Title: Stigmasterol

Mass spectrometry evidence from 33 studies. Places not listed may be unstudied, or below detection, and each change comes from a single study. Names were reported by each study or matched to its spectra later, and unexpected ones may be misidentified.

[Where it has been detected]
- leaf (Lactuca sativa) — 3 studies
- feces (Homo sapiens) — 2 studies
- embryo (Hordeum vulgare) — 2 studies
- blood plasma (Mus musculus) — 2 studies
- cecal contents (Mus musculus) — 2 studies
- blood serum (Mus musculus) — 2 studies
- seedling (Arabidopsis thaliana) — 1 study
- inflorescence (Arabidopsis thaliana) — 1 study
- leaf (Arabidopsis thaliana) — 1 study
- root (Arabidopsis thaliana) — 1 study
- edible part (Cicer arietinum) — 1 study
- edible part (Daucus carota) — 1 study
- edible part (Glycine max) — 1 study
- liver (Homo sapiens) — 1 study
- blood plasma (Homo sapiens) — 1 study
- edible part (Lactuca sativa) — 1 study
- seed (Lens culinaris) — 1 study
- cecal contents (Mus musculus with Clostridioides difficile) — 1 study
- feces (Mus musculus) — 1 study
- small intestine contents (Mus musculus) — 1 study
- cecal contents (Mus musculus with Clostridium sporogenes) — 1 study
- feces (Mus musculus with Clostridium sporogenes) — 1 study
- urine (Mus musculus) — 1 study
- cecal contents (Mus musculus with Bacteroides thetaiotaomicron with Clostridium sporogenes with Escherichia coli) — 1 study
- cecal contents (Mus musculus with Bacteroides thetaiotaomicron with Clostridium sporogenes with Escherichia coli with Clostridioides difficile) — 1 study
- cecum (Mus musculus with Escherichia coli) — 1 study
- cecum (Mus musculus) — 1 study
- colon contents (Mus musculus) — 1 study
- edible part (Musa acuminata) — 1 study
- leaf (Nicotiana tabacum) — 1 study
- leaf (Nicotiana tabacum with Cucumber mosaic virus) — 1 study
- edible part (Ocimum basilicum) — 1 study
- leaf (Ocimum basilicum) — 1 study
- leaf (Oryza sativa) — 1 study
- caryopsis (Oryza sativa) — 1 study
- grain (Oryza sativa) — 1 study
- whole plant (Oryza sativa) — 1 study
- leaf (Panicum maximum) — 1 study
- edible part (Phaseolus vulgaris) — 1 study
- edible part (Prunus persica) — 1 study
- ovary (Solanum lycopersicum) — 1 study
- edible part (Solanum lycopersicum) — 1 study
- fruit (Solanum lycopersicum) — 1 study
- root (Thesium chinense) — 1 study
- haustorium (Thesium chinense) — 1 study
- seed (Vigna unguiculata) — 1 study
- shoot (Zea mays) — 1 study
- edible part (Zea mays) — 1 study
- feces (microbial community with Homo sapiens) — 1 study

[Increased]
- germinated 24 h (30 °C, 6 h light, 110% water) vs soaked 5 h, in seeds of cowpea (Vigna unguiculata): 2-fold (n=3)
- early imbibition at 25°C (12 h) vs dry seeds, in seeds of Lens culinaris cv. Anicia: 2-fold (n=3)
- early imbibition at 30°C (8 h) vs dry seeds, in seeds of Lens culinaris cv. Anicia: 2.7-fold (n=3)

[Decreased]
- high-fat diet vs normal diet, in serum of 6-week-old female CB-17 SCID mice: 1.8-fold (n=5)
- M-CMV infection (vein clearing stage) vs uninfected control, in leaves of Nicotiana tabacum (White Burley) plants: 4.8-fold (n=4)
- pollination vs no pollination at 2 days after anthesis, wild type, in ovaries of Micro-Tom tomato plants: 4.5-fold (n=6)
- procera mutant vs wild type, 2 days after anthesis, no pollination, in ovaries of Micro-Tom tomato plants: 6.1-fold (n=6)
- soaked 5 h vs control (unsoaked) seeds, in seeds of cowpea (Vigna unguiculata): 1.6-fold (n=3)